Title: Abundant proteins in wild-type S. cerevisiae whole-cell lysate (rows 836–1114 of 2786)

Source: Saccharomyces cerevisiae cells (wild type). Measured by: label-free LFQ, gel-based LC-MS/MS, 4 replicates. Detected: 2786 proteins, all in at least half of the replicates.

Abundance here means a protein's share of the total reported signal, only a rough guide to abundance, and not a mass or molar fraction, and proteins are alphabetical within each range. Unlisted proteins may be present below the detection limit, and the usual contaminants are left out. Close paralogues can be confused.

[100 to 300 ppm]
gene	protein_name
ALT1	Alanine aminotransferase, mitochondrial
ARC15	Actin-related protein 2/3 complex subunit 5
ATP17	ATP synthase subunit f, mitochondrial
ATP4	ATP synthase subunit 4, mitochondrial
BCH1	Protein BCH1
CDC39	General negative regulator of transcription subunit 1
CDC53	Cell division control protein 53
CPR5	Peptidyl-prolyl cis-trans isomerase D
CWH41	Mannosyl-oligosaccharide glucosidase
DIS3	Exosome complex exonuclease DIS3
DLD2	D-2-hydroxyglutarate--pyruvate transhydrogenase DLD2
EIS1	Eisosome protein 1
ELP3	Elongator complex protein 3
EMC1	ER membrane protein complex subunit 1
GIM5	Prefoldin subunit 5
GRX2	Glutaredoxin-2
GSY2	Glycogen [starch] synthase isoform 2
HEM13	Oxygen-dependent coproporphyrinogen-III oxidase
IRC24	Benzil reductase ((S)-benzoin forming) IRC24
KGD2	Dihydrolipoyllysine-residue succinyltransferase component of 2-oxoglutarate dehydrogenase complex, mitochondrial
KRR1	KRR1 small subunit processome component
LCB2	Serine palmitoyltransferase 2
MAK21	Ribosome biogenesis protein MAK21
MEX67	mRNA export factor MEX67
MLC1	Myosin light chain 1
MSC1	Meiotic sister chromatid recombination protein 1
MSC7	Putative aldehyde dehydrogenase-like protein YHR039C
NPC2	Phosphatidylglycerol/phosphatidylinositol transfer protein
NSR1	Nuclear localization sequence-binding protein
NUP188	Nucleoporin NUP188
NUP60	Nucleoporin NUP60
PAN1	Actin cytoskeleton-regulatory complex protein PAN1
PMU1	Probable phosphoglycerate mutase PMU1
PRO1	Glutamate 5-kinase
PUP1	Proteasome subunit beta type-2
RBG1	Ribosome-interacting GTPase 1
REE1	Regulation of enolase protein 1
RPA43	DNA-directed RNA polymerase I subunit RPA43
RPB4	DNA-directed RNA polymerase II subunit RPB4
RPF2	Ribosome biogenesis protein RPF2
RPN10	26S proteasome regulatory subunit RPN10
RPO26	DNA-directed RNA polymerases I, II, and III subunit RPABC2
SEC16	COPII coat assembly protein SEC16
SEC17	Alpha-soluble NSF attachment protein
SEC62	Translocation protein SEC62
SHS1	Seventh homolog of septin 1
SLA2	Protein SLA2
SLY1	Protein SLY1
SOL3	6-phosphogluconolactonase 3
STO1	Nuclear cap-binding protein complex subunit 1
TUM1	Thiosulfate sulfurtransferase TUM1
UBC1	Ubiquitin-conjugating enzyme E2 1
UBP2	Ubiquitin carboxyl-terminal hydrolase 2
UTP20	U3 small nucleolar RNA-associated protein 20
UTP9	U3 small nucleolar RNA-associated protein 9
VMA6	V-type proton ATPase subunit d
VPS74	Vacuolar protein sorting-associated protein 74
YCP4	Flavoprotein-like protein YCP4

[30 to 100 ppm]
gene	protein
ACH1	Acetyl-CoA hydrolase
ACP1	Acyl carrier protein, mitochondrial
ADE8	Phosphoribosylglycinamide formyltransferase
AIM2	Protein AIM2
ALB1	Ribosome biogenesis protein ALB1
ALD2	Aldehyde dehydrogenase [NAD(P)+] 1
ANP1	Mannan polymerase II complex ANP1 subunit
AOS1	DNA damage tolerance protein RHC31
APL5	AP-3 complex subunit delta
ARC18	Actin-related protein 2/3 complex subunit 3
ARD1	N-terminal acetyltransferase A complex catalytic subunit ARD1
ARG1	Argininosuccinate synthase
ARG7	Arginine biosynthesis bifunctional protein ArgJ, mitochondrial
ASF1	Histone chaperone ASF1
ATG27	Autophagy-related protein 27
AVL9	Late secretory pathway protein AVL9
BLM10	Proteasome activator BLM10
BRE5	UBP3-associated protein BRE5
BRO1	Vacuolar-sorting protein BRO1
CAP2	F-actin-capping protein subunit beta
CBC2	Nuclear cap-binding protein subunit 2
CDC10	Cell division control protein 10
CDC11	Cell division control protein 11
CDC21	Thymidylate synthase
CET1	mRNA-capping enzyme subunit beta
CEX1	Cytoplasmic export protein 1
CIR2	Probable electron transfer flavoprotein-ubiquinone oxidoreductase, mitochondrial
CMD1	Calmodulin
CNS1	Hsp70/Hsp90 co-chaperone CNS1
COY1	Protein CASP
CRP1	Cruciform DNA-recognizing protein 1
CSR1	Phosphatidylinositol transfer protein CSR1
CUB1	Cu(2+) suppressing and bleomycin sensitive protein 1
CYM1	Presequence protease, mitochondrial
DBP9	ATP-dependent RNA helicase DBP9
DCP2	m7GpppN-mRNA hydrolase
DDI1	DNA damage-inducible protein 1
DIM1	Dimethyladenosine transferase
DOA1	Protein DOA1
DPL1	Sphingosine-1-phosphate lyase
DRE2	Fe-S cluster assembly protein DRE2
DRS1	ATP-dependent RNA helicase DRS1
DST1	Transcription elongation factor S-II
DUS3	tRNA-dihydrouridine(47) synthase [NAD(P)(+)]
DYN2	Dynein light chain 1, cytoplasmic
EBP2	rRNA-processing protein EBP2
ECM1	Shuttling pre-60S factor ECM1
ECT1	Ethanolamine-phosphate cytidylyltransferase
ELP2	Elongator complex protein 2
EMC2	ER membrane protein complex subunit 2
EMG1	Ribosomal RNA small subunit methyltransferase NEP1
EMI2	Putative glucokinase-2
EMW1	Essential for maintenance of the cell wall protein 1
ENP1	Essential nuclear protein 1
ENP2	Ribosome biogenesis protein ENP2
EPS1	ER-retained PMA1-suppressing protein 1
ERG12	Mevalonate kinase
ERG3	Delta(7)-sterol 5(6)-desaturase ERG3
ERG4	Delta(24(24(1)))-sterol reductase ERG4
ERO1	Endoplasmic oxidoreductin-1
EUG1	Protein disulfide-isomerase EUG1
FES1	Hsp70 nucleotide exchange factor FES1
FPR3	Peptidyl-prolyl cis-trans isomerase
FRE1	Ferric/cupric reductase transmembrane component 1
FSF1	Sideroflexin FSF1
FTR1	Plasma membrane iron permease
GCD6	Translation initiation factor eIF2B subunit epsilon
GCY1	Glycerol 2-dehydrogenase (NADP(+))
GIR2	Protein GIR2
GLC7	Serine/threonine-protein phosphatase PP1-2
GLO1	Glyoxalase I
GPH1	Glycogen phosphorylase
GRE2	NADPH-dependent methylglyoxal reductase GRE2
GSH1	Glutamate--cysteine ligase
GTT1	Glutathione S-transferase 1
HAM1	Inosine triphosphate pyrophosphatase
HEM12	Uroporphyrinogen decarboxylase
HFD1	Fatty aldehyde dehydrogenase HFD1
HIS5	Histidinol-phosphate aminotransferase
HMG1	3-hydroxy-3-methylglutaryl-coenzyme A reductase 1
HOG1	Mitogen-activated protein kinase HOG1
HSP42	Heat shock protein 42
IES5	Ino eighty subunit 5
IFA38	Very-long-chain 3-oxoacyl-CoA reductase
IMH1	Golgin IMH1
INP53	Polyphosphatidylinositol phosphatase INP53
IPI3	Pre-rRNA-processing protein IPI3
ISN1	IMP-specific 5'-nucleotidase 1
LHP1	La protein homolog
LOC1	60S ribosomal subunit assembly/export protein LOC1
LSB3	LAS seventeen-binding protein 3
MAS2	Mitochondrial-processing peptidase subunit alpha
MCA1	Metacaspase-1
MCM6	DNA replication licensing factor MCM6
MDR1	GTPase-activating protein GYP2
MEF1	Elongation factor G, mitochondrial
MET12	Methylenetetrahydrofolate reductase 1
MET14	Adenylyl-sulfate kinase
MLP2	Protein MLP2
MNN11	Probable alpha-1,6-mannosyltransferase MNN11
MRD1	Multiple RNA-binding domain-containing protein 1
MRPL8	Large ribosomal subunit protein bL17m
MRS6	Rab proteins geranylgeranyltransferase component A
MSH2	DNA mismatch repair protein MSH2
MSN5	Protein MSN5
NAB2	Nuclear polyadenylated RNA-binding protein NAB2
NAB6	RNA-binding protein NAB6
NAM7	ATP-dependent helicase NAM7
NAN1	NET1-associated nuclear protein 1
NAS6	Probable 26S proteasome regulatory subunit p28
NFS1	Cysteine desulfurase, mitochondrial
NHP2	H/ACA ribonucleoprotein complex subunit NHP2
NIC96	Nucleoporin NIC96
NMD3	60S ribosomal export protein NMD3
NOP12	Nucleolar protein 12
NOP14	Nucleolar complex protein 14
NOP16	Nucleolar protein 16
NOP4	Nucleolar protein 4
NPA3	GPN-loop GTPase 1
NRD1	Protein NRD1
NSA2	Ribosome biogenesis protein NSA2
NUP133	Nucleoporin NUP133
NUP145	Nucleoporin NUP145
NUP57	Nucleoporin NUP57
PAF1	RNA polymerase II-associated protein 1
PAN6	Pantoate--beta-alanine ligase
PFY1	Profilin
PHO84	Inorganic phosphate transporter PHO84
PMT1	Dolichyl-phosphate-mannose--protein mannosyltransferase 1
POL5	rDNA transcriptional regulator POL5
PRE3	Proteasome subunit beta type-1
PRM15	Phosphoribomutase
PRX1	Peroxiredoxin PRX1, mitochondrial
PSG1	PMA1 stabilization in the Golgi protein 1
PTC2	Protein phosphatase 2C homolog 2
PTC3	Protein phosphatase 2C homolog 3
PUS4	tRNA pseudouridine synthase 4
RAP1	DNA-binding protein RAP1
RAS2	Ras-like protein 2
RAT1	5'-3' exoribonuclease 2
RBK1	Ribokinase
RET1	DNA-directed RNA polymerase III subunit RPC2
RET3	Coatomer subunit zeta
RIB3	3,4-dihydroxy-2-butanone 4-phosphate synthase
RLP24	Ribosome biogenesis protein RLP24
RPB11	DNA-directed RNA polymerase II subunit RPB11
RPC53	DNA-directed RNA polymerase III subunit RPC4
RPC82	DNA-directed RNA polymerase III subunit RPC3
RPL13A	Large ribosomal subunit protein eL13A
RPT3	26S proteasome regulatory subunit 6B homolog
RRB1	Ribosome assembly protein RRB1
RRP1	Ribosomal RNA-processing protein 1
RRP14	Ribosomal RNA-processing protein 14
RRP6	Exosome complex exonuclease RRP6
RSC8	Chromatin structure-remodeling complex protein RSC8
RTG2	Retrograde regulation protein 2
SBH1	Protein transport protein SBH1
SDA1	Protein SDA1
SDO1	Ribosome maturation protein SDO1
SDS22	Protein phosphatase 1 regulatory subunit SDS22
SEC28	Coatomer subunit epsilon
SEC66	Translocation protein SEC66
SER33	D-3-phosphoglycerate dehydrogenase 2
SHB17	Sedoheptulose 1,7-bisphosphatase
SIN3	Transcriptional regulatory protein SIN3
SKI8	Antiviral protein SKI8
SKP1	Suppressor of kinetochore protein 1
SLA1	Actin cytoskeleton-regulatory complex protein SLA1
SLC1	1-acyl-sn-glycerol-3-phosphate acyltransferase
SMC1	Structural maintenance of chromosomes protein 1
SMI1	Cell wall assembly regulator SMI1
SMT3	Ubiquitin-like protein SMT3
SNF1	Carbon catabolite-derepressing protein kinase
SNF4	5'-AMP-activated protein kinase subunit gamma
SOP4	Protein SOP4
SPB1	27S pre-rRNA (guanosine(2922)-2'-O)-methyltransferase
SPE2	S-adenosylmethionine decarboxylase proenzyme
SRP101	Signal recognition particle receptor subunit alpha homolog
SSH1	Sec sixty-one protein homolog
SSO2	Protein SSO2
SUR2	Sphingolipid C4-hydroxylase SUR2
SYP1	Suppressor of yeast profilin deletion
TAF12	SAGA complex/transcription factor TFIID complex subunit TAF12
TAF14	Transcription initiation factor TFIID subunit 14
TDA3	Putative oxidoreductase TDA3
TFA2	Transcription initiation factor IIE subunit beta
THO1	Protein THO1
THO2	THO complex subunit 2
TIM50	Mitochondrial import inner membrane translocase subunit TIM50
TMA20	Translation machinery-associated protein 20
TMA22	Translation machinery-associated protein 22
TOM71	Protein TOM71
TOP2	DNA topoisomerase 2
TPM1	Tropomyosin-1
TRL1	tRNA ligase
TRM11	tRNA (guanine(10)-N(2))-methyltransferase
TRM5	tRNA (guanine(37)-N(1))-methyltransferase
TRM8	tRNA (guanine-N(7)-)-methyltransferase
TRP4	Anthranilate phosphoribosyltransferase
TY1B-BL	Transposon Ty1-BL Gag-Pol polyprotein
UBP3	Ubiquitin carboxyl-terminal hydrolase 3
USO1	Intracellular protein transport protein USO1
UTP8	U3 small nucleolar RNA-associated protein 8
UTR4	Enolase-phosphatase E1
VID27	Vacuolar import and degradation protein 27
VPS4	Vacuolar protein sorting-associated protein 4
YBL028C	UPF0642 protein YBL028C
YBR053C	Uncharacterized protein YBR053C
YBR056W	Uncharacterized glycosyl hydrolase YBR056W
YDL086W	Putative carboxymethylenebutenolidase
YFR006W	Uncharacterized peptidase YFR006W
YGL039W	Putative uncharacterized oxidoreductase YGL039W
YGR130C	Uncharacterized protein YGR130C
YGR210C	Uncharacterized GTP-binding protein YGR210C
YKR018C	IML2-like protein YKR018C
YLR257W	Uncharacterized protein YLR257W
YLR419W	Putative ATP-dependent RNA helicase YLR419W
YNL108C	Uncharacterized protein YNL108C
YOR283W	Broad-specificity phosphatase YOR283W
YPR063C	Uncharacterized protein YPR063C
YRB2	Ran-specific GTPase-activating protein 2